## Endothelin-1 (EDN1) in Homo sapiens

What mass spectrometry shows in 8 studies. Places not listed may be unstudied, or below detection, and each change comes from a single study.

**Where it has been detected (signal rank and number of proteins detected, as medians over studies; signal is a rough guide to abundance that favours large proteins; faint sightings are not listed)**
* blood outgrowth endothelial cells	rank 2700 of 8300 (1 study)
* endothelial colony forming cells	rank 4300 of 8300 (1 study)
* liver endothelial cells	rank 4900 of 8400 (1 study)
* aortic endothelial cells	rank 5500 of 8600 (1 study)
* cardiac endothelial cells	rank 5500 of 8400 (1 study)
* HUVEC	rank 5900 of 8500 (1 study)

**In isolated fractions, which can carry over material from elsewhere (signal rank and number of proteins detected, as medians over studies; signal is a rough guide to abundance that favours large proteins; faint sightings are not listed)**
* HUVEC, culture medium	rank 780 of 3100 (1 study)

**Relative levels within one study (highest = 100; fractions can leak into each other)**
* NCI-H1437 cells culture medium 100, NCI-H1975 cells culture medium 4

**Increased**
* NS1 G184R vs NS1 G184 virus (dsRNA-binding mutant, F103/M106 background) — human A549 cells — quantified only in dsRBD mutant FM G184R (n=6)
* LYN knockout vs wild type — secreted proteins in serum-free conditioned medium of human HS-5 bone marrow stromal cells — quantified only in LYN KO (n=3)
* TGF-β1 vs untreated — conditioned medium of human LX-2 hepatic stellate cell line — 4x (n=4)
* TGFb1 (20 ng/ml, 5 h) vs untreated, both with SETDB1 knockdown — conditioned medium of immortalized Duchenne muscular dystrophy human myotubes — quantified only in siSETDB1 + TGFb (n=3)

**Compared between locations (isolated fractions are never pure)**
* blood outgrowth endothelial cells vs umbilical vein endothelial cells, both untreated — Homo sapiens — 5.1x higher (n=3)